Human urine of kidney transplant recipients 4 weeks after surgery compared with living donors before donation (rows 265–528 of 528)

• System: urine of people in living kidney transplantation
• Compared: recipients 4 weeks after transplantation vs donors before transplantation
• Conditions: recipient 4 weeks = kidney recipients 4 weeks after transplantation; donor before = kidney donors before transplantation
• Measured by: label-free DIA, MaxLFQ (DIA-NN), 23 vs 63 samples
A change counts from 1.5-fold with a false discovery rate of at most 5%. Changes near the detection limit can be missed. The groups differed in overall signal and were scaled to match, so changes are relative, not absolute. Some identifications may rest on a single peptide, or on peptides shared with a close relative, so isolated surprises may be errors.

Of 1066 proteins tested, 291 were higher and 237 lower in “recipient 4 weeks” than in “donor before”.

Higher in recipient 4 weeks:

| gene | protein name | fold | q |
| --- | --- | --- | --- |
| PCOLCE | Procollagen C-endopeptidase enhancer 1 | 2.9x | 1e-06 |
| HABP2 | Factor VII-activating protease | 2.9x | 0.0005 |
| IGKV2D-24/IGKV2-24 | Probable non-functional immunoglobulin kappa variable 2D-24 | 2.9x | 3e-08 |
| EFEMP1 | EGF-containing fibulin-like extracellular matrix protein 1 | 2.9x | 1e-11 |
| APOA1 | Apolipoprotein A-I | 2.9x | 0.0005 |
| PITHD1 | PITH domain-containing protein 1 | 2.9x | 0.0001 |
| PTGDS | Prostaglandin-H2 D-isomerase | 2.8x | 4e-08 |
| IGLV7-46 | Immunoglobulin lambda variable 7-46 | 2.8x | 4e-08 |
| IGLV8-61 | Immunoglobulin lambda variable 8-61 | 2.8x | 3e-06 |
| BHMT2 | S-methylmethionine--homocysteine S-methyltransferase BHMT2 | 2.8x | 3e-08 |
| CLEC4G | C-type lectin domain family 4 member G | 2.8x | 4e-05 |
| APCS | Serum amyloid P-component | 2.7x | 9e-10 |
| LGMN | Legumain | 2.7x | 4e-06 |
| C2 | Complement C2 | 2.7x | 2e-06 |
| C1R | Complement C1r subcomponent | 2.7x | 1e-07 |
| LUM | Lumican | 2.7x | 4e-05 |
| APOD | Apolipoprotein D | 2.7x | 1e-05 |
| IFT25 | Intraflagellar transport protein 25 homolog | 2.7x | 4e-05 |
| C7 | Complement component C7 | 2.7x | 1e-13 |
| PROS1 | Vitamin K-dependent protein S | 2.7x | 5e-08 |
| GLDN | Gliomedin | 2.7x | 0.0007 |
| PTPRG | Receptor-type tyrosine-protein phosphatase gamma | 2.7x | 1e-05 |
| IGLV6-57 | Immunoglobulin lambda variable 6-57 | 2.7x | 8e-05 |
| TCP1 | T-complex protein 1 subunit alpha | 2.7x | 0.0005 |
| COCH | Cochlin | 2.7x | 5e-08 |
| IGHV4-61/IGHV4-39/IGHV4-59/… | Immunoglobulin heavy variable 4-61 | 2.7x | 3e-08 |
| ERN1 | Serine/threonine-protein kinase/endoribonuclease IRE1 | 2.6x | 0.008 |
| GP1BA | Platelet glycoprotein Ib alpha chain | 2.6x | 0.001 |
| CDH5 | Cadherin-5 | 2.6x | 8e-05 |
| CSTB | Cystatin-B | 2.6x | 5e-05 |
| FUCA2 | Plasma alpha-L-fucosidase | 2.6x | 5e-07 |
| NIBAN2 | Protein Niban 2 | 2.6x | 0.04 |
| ALB | Albumin | 2.6x | 1e-07 |
| PRG4 | Proteoglycan 4 | 2.6x | 1e-05 |
| IGHG1 | Immunoglobulin heavy constant gamma 1 | 2.6x | 7e-09 |
| ENDOD1 | Endonuclease domain-containing 1 protein | 2.6x | 6e-05 |
| FBLN1 | Fibulin-1 | 2.6x | 4e-07 |
| IGHV3-13 | Immunoglobulin heavy variable 3-13 | 2.6x | 5e-06 |
| CTSD | Cathepsin D | 2.6x | 2e-10 |
| TNFRSF1A | Tumor necrosis factor receptor superfamily member 1A | 2.5x | 5e-11 |
| RGMA | Repulsive guidance molecule A | 2.5x | 0.006 |
| MMP3 | Stromelysin-1 | 2.5x | 0.006 |
| COL6A2 | Collagen alpha-2(VI) chain | 2.5x | 6e-05 |
| CLTC | Clathrin heavy chain 1 | 2.5x | 0.001 |
| IGHM | Immunoglobulin heavy constant mu | 2.5x | 2e-05 |
| TFPI | Tissue factor pathway inhibitor | 2.5x | 3e-05 |
| BLVRB | Flavin reductase (NADPH) | 2.5x | 0.006 |
| F11 | Coagulation factor XI | 2.5x | 2e-06 |
| GOT2 | Aspartate aminotransferase, mitochondrial | 2.4x | 2e-05 |
| FUCA1 | Tissue alpha-L-fucosidase | 2.4x | 2e-09 |
| CRP | C-reactive protein | 2.4x | 0.005 |
| EFNB1 | Ephrin-B1 | 2.4x | 7e-06 |
| FABP2 | Fatty acid-binding protein, intestinal | 2.4x | 0.009 |
| CCT3 | T-complex protein 1 subunit gamma | 2.4x | 5e-05 |
| CELA2A/CELA2B | Chymotrypsin-like elastase family member 2A | 2.4x | 0.04 |
| COL12A1 | Collagen alpha-1(XII) chain | 2.4x | 8e-07 |
| PFN2 | Profilin-2 | 2.4x | 0.003 |
| CADM3 | Cell adhesion molecule 3 | 2.4x | 4e-07 |
| CAPG | Macrophage-capping protein | 2.4x | 0.0002 |
| FN1 | Fibronectin | 2.4x | 3e-14 |
| FAM3C | Protein FAM3C | 2.4x | 0.0003 |
| TMEM106B | Transmembrane protein 106B | 2.3x | 6e-08 |
| COL3A1 | Collagen alpha-1(III) chain | 2.3x | 0.0001 |
| SCUBE2 | Signal peptide, CUB and EGF-like domain-containing protein 2 | 2.3x | 0.0001 |
| EPHA4 | Ephrin type-A receptor 4 | 2.3x | 0.0001 |
| FBLN7 | Fibulin-7 | 2.3x | 0.0002 |
| IGKC | Immunoglobulin kappa constant | 2.3x | 1e-06 |
| EEF1G | Elongation factor 1-gamma | 2.3x | 1e-05 |
| CD46 | Membrane cofactor protein | 2.3x | 3e-07 |
| CTSC | Dipeptidyl peptidase 1 | 2.3x | 3e-11 |
| DEFA1/DEFA3 | Neutrophil defensin 1 | 2.3x | 0.006 |
| PLA2G15 | Lysosomal phospholipase A and acyltransferase | 2.2x | 4e-07 |
| TXNL1 | Thioredoxin-like protein 1 | 2.2x | 2e-05 |
| IGSF8 | Immunoglobulin superfamily member 8 | 2.2x | 5e-06 |
| NME2P1/NME2 | Putative nucleoside diphosphate kinase | 2.2x | 0.03 |
| DSG2 | Desmoglein-2 | 2.2x | 2e-06 |
| SLC34A2 | Sodium-dependent phosphate transport protein 2B | 2.2x | 0.03 |
| NECTIN1 | Nectin-1 | 2.2x | 3e-07 |
| LY6D | Lymphocyte antigen 6D | 2.2x | 0.002 |
| ITIH2 | Inter-alpha-trypsin inhibitor heavy chain H2 | 2.1x | 0.001 |
| SERPINA1 | Alpha-1-antitrypsin | 2.1x | 4e-05 |
| CTSB | Cathepsin B | 2.1x | 7e-06 |
| ABHD14B | Putative protein-lysine deacylase ABHD14B | 2.1x | 0.0003 |
| ESAM | Endothelial cell-selective adhesion molecule | 2.1x | 0.003 |
| ALCAM | CD166 antigen | 2.1x | 5e-05 |
| CP | Ceruloplasmin | 2.1x | 0.0002 |
| ECM1 | Extracellular matrix protein 1 | 2.1x | 0.0003 |
| IGHV1-69D/IGHV1-3/IGHV1-69/… | Immunoglobulin heavy variable 1-69D | 2.1x | 0.0009 |
| DPP3 | Dipeptidyl peptidase 3 | 2x | 7e-05 |
| SUSD5 | Sushi domain-containing protein 5 | 2x | 0.008 |
| VWF | von Willebrand factor | 2x | 2e-10 |
| ART3 | Ecto-ADP-ribosyltransferase 3 | 2x | 0.003 |
| SMPDL3A | Cyclic GMP-AMP phosphodiesterase SMPDL3A | 2x | 0.0001 |
| TK2 | Thymidine kinase 2, mitochondrial | 2x | 0.0001 |
| CDH13 | Cadherin-13 | 2x | 0.0004 |
| TNC | Tenascin | 2x | 7e-06 |
| CFD | Complement factor D | 2x | 0.0006 |
| EPDR1 | Mammalian ependymin-related protein 1 | 2x | 2e-05 |
| EPHA1 | Ephrin type-A receptor 1 | 2x | 2e-09 |
| TWSG1 | Twisted gastrulation protein homolog 1 | 2x | 0.0001 |
| IGHV1-2 | Immunoglobulin heavy variable 1-2 | 2x | 0.0002 |
| ITIH5 | Inter-alpha-trypsin inhibitor heavy chain H5 | 2x | 0.001 |
| JAML | Junctional adhesion molecule-like | 2x | 0.0007 |
| IGHV4-28 | Immunoglobulin heavy variable 4-28 | 2x | 0.008 |
| URM1 | Ubiquitin-related modifier 1 | 2x | 0.002 |
| C1QB | Complement C1q subcomponent subunit B | 1.9x | 0.04 |
| ACTR2 | Actin-related protein 2 | 1.9x | 0.0005 |
| CAP1 | Adenylyl cyclase-associated protein 1 | 1.9x | 0.02 |
| IGKV3D-11/IGKV3-11 | Immunoglobulin kappa variable 3D-11 | 1.9x | 0.002 |
| GNS | N-acetylglucosamine-6-sulfatase | 1.9x | 3e-06 |
| GPX3 | Glutathione peroxidase 3 | 1.9x | 1e-07 |
| CHGA | Chromogranin-A | 1.9x | 0.04 |
| PLAUR | Urokinase plasminogen activator surface receptor | 1.9x | 1e-06 |
| CD300LF | CMRF35-like molecule 1 | 1.9x | 9e-06 |
| IGHV3-49 | Immunoglobulin heavy variable 3-49 | 1.9x | 0.0005 |
| CALR | Calreticulin | 1.9x | 0.0009 |
| IGHV3-64 | Immunoglobulin heavy variable 3-64 | 1.8x | 0.006 |
| THY1 | Thy-1 membrane glycoprotein | 1.8x | 0.0001 |
| IGHV3-15 | Immunoglobulin heavy variable 3-15 | 1.8x | 0.0001 |
| VTN | Vitronectin | 1.8x | 9e-05 |
| CDH3 | Cadherin-3 | 1.8x | 0.03 |
| NCAM2 | Neural cell adhesion molecule 2 | 1.8x | 0.0001 |
| CTSA | Lysosomal protective protein | 1.8x | 0.004 |
| CAPZA1 | F-actin-capping protein subunit alpha-1 | 1.8x | 0.0004 |
| ALPI | Intestinal-type alkaline phosphatase | 1.8x | 0.03 |
| RNASE4 | Ribonuclease 4 | 1.8x | 0.002 |
| CANX | Calnexin | 1.8x | 0.03 |
| MAN2B1 | Lysosomal alpha-mannosidase | 1.8x | 0.0004 |
| IGHV6-1 | Immunoglobulin heavy variable 6-1 | 1.8x | 0.008 |
| IGKV4-1 | Immunoglobulin kappa variable 4-1 | 1.8x | 0.006 |
| FASN | Fatty acid synthase | 1.8x | 0.02 |
| IFNAR2 | Interferon alpha/beta receptor 2 | 1.8x | 0.01 |
| HPN | Serine protease hepsin | 1.8x | 0.0002 |
| ENPP4 | Bis(5'-adenosyl)-triphosphatase ENPP4 | 1.8x | 0.04 |
| PON1 | Serum paraoxonase/arylesterase 1 | 1.8x | 0.003 |
| ANG | Angiogenin | 1.7x | 1e-05 |
| TMED7 | Transmembrane emp24 domain-containing protein 7 | 1.7x | 0.001 |
| IQGAP1 | Ras GTPase-activating-like protein IQGAP1 | 1.7x | 0.0002 |
| LEAP2 | Liver-expressed antimicrobial peptide 2 | 1.7x | 0.005 |
| THBS4 | Thrombospondin-4 | 1.7x | 0.03 |
| IGHV3-35 | Probable non-functional immunoglobulin heavy variable 3-35 | 1.7x | 0.001 |
| ADGRG6 | Adhesion G-protein coupled receptor G6 | 1.7x | 2e-05 |
| AOX1 | Aldehyde oxidase | 1.7x | 0.02 |
| CTSH | Pro-cathepsin H | 1.7x | 0.0004 |
| F10 | Coagulation factor X | 1.7x | 0.04 |
| BCHE | Cholinesterase | 1.7x | 0.002 |
| ACTR3 | Actin-related protein 3 | 1.7x | 0.006 |
| MST1 | Hepatocyte growth factor-like protein | 1.6x | 0.03 |
| FLNB | Filamin-B | 1.6x | 0.01 |
| PGLYRP1 | Peptidoglycan recognition protein 1 | 1.6x | 0.03 |
| NECTIN2 | Nectin-2 | 1.6x | 0.008 |
| CAPZA2 | F-actin-capping protein subunit alpha-2 | 1.6x | 0.006 |
| KIAA0319L | Dyslexia-associated protein KIAA0319-like protein | 1.6x | 0.02 |
| GUCA2A | Guanylin | 1.6x | 0.004 |
| CD14 | Monocyte differentiation antigen CD14 | 1.6x | 0.05 |
| SELENBP1 | Methanethiol oxidase | 1.6x | 0.0001 |
| IGFBP5 | Insulin-like growth factor-binding protein 5 | 1.6x | 0.008 |
| FBN1 | Fibrillin-1 | 1.5x | 0.001 |
| CFI | Complement factor I | 1.5x | 0.002 |

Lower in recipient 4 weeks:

| gene | description | fold | q |
| --- | --- | --- | --- |
| PLSCR1 | Phospholipid scramblase 1 | 2x | 5e-07 |
| CILP2 | Cartilage intermediate layer protein 2 | 2x | 7e-06 |
| VNN1 | Pantetheinase | 2x | 0.0001 |
| KREMEN1 | Kremen protein 1 | 2x | 2e-07 |
| ADGRL1 | Adhesion G protein-coupled receptor L1 | 2x | 0.0003 |
| AQP2 | Aquaporin-2 | 2x | 0.008 |
| SEMA4B | Semaphorin-4B | 2x | 0.002 |
| RAP1A | Ras-related protein Rap-1A | 2x | 6e-07 |
| EPS8L2 | Epidermal growth factor receptor kinase substrate 8-like protein 2 | 2x | 0.001 |
| CD200 | OX-2 membrane glycoprotein | 2x | 0.001 |
| ADGRF5 | Adhesion G protein-coupled receptor F5 | 1.9x | 0.001 |
| GALNT18 | Polypeptide N-acetylgalactosaminyltransferase 18 | 1.9x | 0.0006 |
| ABCB1 | ATP-dependent translocase ABCB1 | 1.9x | 3e-06 |
| PVR | Poliovirus receptor | 1.9x | 0.0001 |
| MMRN1 | Multimerin-1 | 1.9x | 0.006 |
| FCGR3A | Low affinity immunoglobulin gamma Fc region receptor III-A | 1.9x | 4e-05 |
| CAPN7 | Calpain-7 | 1.9x | 2e-06 |
| SLAMF1 | Signaling lymphocytic activation molecule | 1.9x | 0.0003 |
| FAM151A | Protein FAM151A | 1.9x | 2e-06 |
| LGALS3BP | Galectin-3-binding protein | 1.9x | 9e-09 |
| FAM234A | Protein FAM234A | 1.9x | 0.01 |
| AHCYL1/AHCYL2 | S-adenosylhomocysteine hydrolase-like protein 1 | 1.9x | 5e-05 |
| FRK | Tyrosine-protein kinase FRK | 1.9x | 9e-06 |
| RAB5B | Ras-related protein Rab-5B | 1.9x | 9e-07 |
| HEG1 | Protein HEG homolog 1 | 1.9x | 0.006 |
| ARRDC1 | Arrestin domain-containing protein 1 | 1.9x | 9e-06 |
| DNASE1 | Deoxyribonuclease-1 | 1.9x | 4e-05 |
| GNAS | Guanine nucleotide-binding protein G(s) subunit alpha isoforms short | 1.9x | 5e-07 |
| PPIB | Peptidyl-prolyl cis-trans isomerase B | 1.9x | 2e-07 |
| CD84 | SLAM family member 5 | 1.9x | 3e-05 |
| ARSA | Arylsulfatase A | 1.8x | 0.004 |
| IGF2R | Cation-independent mannose-6-phosphate receptor | 1.8x | 3e-06 |
| ATP6V1A | V-type proton ATPase catalytic subunit A | 1.8x | 0.0005 |
| CHMP2B | Charged multivesicular body protein 2b | 1.8x | 0.001 |
| NID1 | Nidogen-1 | 1.8x | 9e-10 |
| LPA | Apolipoprotein(a) | 1.8x | 0.002 |
| ANXA11 | Annexin A11 | 1.8x | 0.0002 |
| EPHB3 | Ephrin type-B receptor 3 | 1.8x | 5e-09 |
| SDK1 | Protein sidekick-1 | 1.8x | 0.0003 |
| FTH1 | Ferritin heavy chain | 1.8x | 0.003 |
| CDC42 | Cell division control protein 42 homolog | 1.8x | 8e-05 |
| GNA11 | Guanine nucleotide-binding protein subunit alpha-11 | 1.8x | 3e-06 |
| ARL15 | ADP-ribosylation factor-like protein 15 | 1.8x | 0.02 |
| CACNA2D1 | Voltage-dependent calcium channel subunit alpha-2/delta-1 | 1.8x | 0.0002 |
| ATP1A1 | Sodium/potassium-transporting ATPase subunit alpha-1 | 1.8x | 8e-05 |
| RALA | Ras-related protein Ral-A | 1.8x | 0.0001 |
| CUBN | Cubilin | 1.8x | 2e-05 |
| GNB1 | Guanine nucleotide-binding protein G(I)/G(S)/G(T) subunit beta-1 | 1.8x | 2e-08 |
| CPN2 | Carboxypeptidase N subunit 2 | 1.8x | 0.0004 |
| MXRA5 | Matrix-remodeling-associated protein 5 | 1.8x | 0.02 |
| CNTFR | Ciliary neurotrophic factor receptor subunit alpha | 1.8x | 0.0002 |
| C1RL | Complement C1r subcomponent-like protein | 1.8x | 5e-05 |
| GINM1 | Glycoprotein integral membrane protein 1 | 1.7x | 2e-05 |
| ITGA3 | Integrin alpha-3 | 1.7x | 0.03 |
| ROR1 | Inactive tyrosine-protein kinase transmembrane receptor ROR1 | 1.7x | 7e-05 |
| NPR3 | Atrial natriuretic peptide receptor 3 | 1.7x | 0.0007 |
| SIRPA | Tyrosine-protein phosphatase non-receptor type substrate 1 | 1.7x | 2e-05 |
| PTPRJ | Receptor-type tyrosine-protein phosphatase eta | 1.7x | 4e-08 |
| CHL1 | Neural cell adhesion molecule L1-like protein | 1.7x | 0.0005 |
| SLC44A2 | Choline transporter-like protein 2 | 1.7x | 6e-07 |
| FURIN | Furin | 1.7x | 0.007 |
| ATP6V0A4 | V-type proton ATPase 116 kDa subunit a 4 | 1.7x | 0.02 |
| CR1 | Complement receptor type 1 | 1.7x | 0.005 |
| GPC1 | Glypican-1 | 1.7x | 0.002 |
| SIRPB1 | Signal-regulatory protein beta-1 | 1.7x | 2e-05 |
| VPS4B | Vacuolar protein sorting-associated protein 4B | 1.7x | 6e-06 |
| ANXA6 | Annexin A6 | 1.7x | 0.002 |
| ALDOB | Fructose-bisphosphate aldolase B | 1.7x | 0.002 |
| HGFAC | Hepatocyte growth factor activator serine protease | 1.6x | 0.0008 |
| AMY2B | Alpha-amylase 2B | 1.6x | 0.001 |
| BASP1 | Brain acid soluble protein 1 | 1.6x | 0.02 |
| UEVLD | Ubiquitin-conjugating enzyme E2 variant 3 | 1.6x | 7e-05 |
| YWHAB | 14-3-3 protein beta/alpha | 1.6x | 0.02 |
| PGA4/PGA3/PGA5 | Pepsin A-4 | 1.6x | 0.03 |
| CEACAM6 | Cell adhesion molecule CEACAM6 | 1.6x | 0.01 |
| GNAI3 | Guanine nucleotide-binding protein G(i) subunit alpha-3 | 1.6x | 4e-05 |
| TGOLN2 | Trans-Golgi network integral membrane protein 2 | 1.6x | 0.001 |
| GLA | Alpha-galactosidase A | 1.6x | 0.004 |
| TNFRSF14 | Tumor necrosis factor receptor superfamily member 14 | 1.6x | 0.003 |
| AKR1A1 | Aldo-keto reductase family 1 member A1 | 1.6x | 0.009 |
| LAMC1 | Laminin subunit gamma-1 | 1.6x | 0.0001 |
| LGALS9/LGALS9B/LGALS9C | Galectin-9 | 1.6x | 0.03 |
| GPC4 | Glypican-4 | 1.6x | 0.02 |
| CPNE3 | Copine-3 | 1.6x | 0.0007 |
| CDH2 | Cadherin-2 | 1.6x | 0.02 |
| ARF4 | ADP-ribosylation factor 4 | 1.6x | 0.05 |
| ANXA5 | Annexin A5 | 1.6x | 0.0003 |
| CPNE8 | Copine-8 | 1.6x | 0.01 |
| CD177 | CD177 antigen | 1.6x | 0.02 |
| AMY1A | Alpha-amylase 1 | 1.6x | 0.03 |
| BTN2A1/BTN2A2 | Butyrophilin subfamily 2 member A1 | 1.5x | 0.01 |
| FGL2 | Fibroleukin | 1.5x | 0.005 |
| SLC12A1 | Solute carrier family 12 member 1 | 1.5x | 5e-05 |
| BDH2 | Dehydrogenase/reductase SDR family member 6 | 1.5x | 0.01 |
| GAA | Lysosomal alpha-glucosidase | 1.5x | 0.0002 |
| OLFM4 | Olfactomedin-4 | 1.5x | 0.04 |
| HSPA1A/HSPA1B | Heat shock 70 kDa protein 1A | 1.5x | 0.0002 |
| MUC1 | Mucin-1 | 1.5x | 4e-05 |
| SERPINA4 | Kallistatin | 1.5x | 0.006 |
| B4GAT1 | Beta-1,4-glucuronyltransferase 1 | 1.5x | 0.0006 |
| EPHB6 | Ephrin type-B receptor 6 | 1.5x | 0.004 |
| BID | BH3-interacting domain death agonist | 1.5x | 0.03 |
| PGM1 | Phosphoglucomutase-1 | 1.5x | 0.005 |
| ACE | Angiotensin-converting enzyme | 1.5x | 0.004 |
| AOC1 | Diamine oxidase [copper-containing] | 1.5x | 0.03 |